== PF3D7_0311400 – Kinase-related protein PKRP, putative, Plasmodium falciparum ==

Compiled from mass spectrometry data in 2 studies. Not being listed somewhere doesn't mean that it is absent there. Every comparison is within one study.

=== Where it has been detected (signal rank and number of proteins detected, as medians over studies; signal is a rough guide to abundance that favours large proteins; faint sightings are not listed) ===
• cultured cells; #2000 of 4200 (1 study)

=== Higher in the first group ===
• Plasmodium falciparum IGP2 gametocytes in cultured human red blood cells; DPL deletion vs wild type, day 6: 1.9-fold (n=4)

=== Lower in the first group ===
• Plasmodium falciparum parasites in cultured human red blood cells, whole cell lysate; GID2 knockout vs wild type: 2.1-fold (n=5)
• Plasmodium falciparum gametocytes in cultured human red blood cells; GD1 knockout vs wild type, day 5: 2.7-fold (n=5)

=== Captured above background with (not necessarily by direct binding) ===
• streptavidin pull-downs from Plasmodium falciparum 3D7-iGP stage III gametocytes grown in human erythrocytes; SPM3-BirA*-GFP pull-down vs parental control pull-down: 2.4-fold (n=3)